## THY1 Thy-1 membrane glycoprotein in Felis catus

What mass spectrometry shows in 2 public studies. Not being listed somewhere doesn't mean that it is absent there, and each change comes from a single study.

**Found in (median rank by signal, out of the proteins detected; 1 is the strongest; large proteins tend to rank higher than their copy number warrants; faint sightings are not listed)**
brain | no. 470 of 1300 (1 study)
renal medulla | no. 1400 of 2400 (1 study)
renal cortex | no. 1700 of 2600 (1 study)